nikE – Nickel import ATP-binding protein NikE, Escherichia coli [Q8FCM9]

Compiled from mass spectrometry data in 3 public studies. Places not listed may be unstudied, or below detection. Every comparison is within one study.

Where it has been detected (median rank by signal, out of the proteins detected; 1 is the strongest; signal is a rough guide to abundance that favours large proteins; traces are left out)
* cultured cells [no. 1200 of 1700 (3 studies, 1100 to 1300)]

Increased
* fur ryhB double deletion vs wild type, aerobic growth, in uropathogenic Escherichia coli CFT073 cells grown in MOPS glucose minimal medium: 5.2x (n=3)
* fur ryhB double deletion vs wild type, anaerobic growth, in Escherichia coli K-12 MG1655 cells grown in MOPS glucose minimal medium: 3x (n=3)

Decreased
* aerobic vs anaerobic growth, wild type, in uropathogenic Escherichia coli CFT073 cells grown in MOPS glucose minimal medium: 120x (n=3)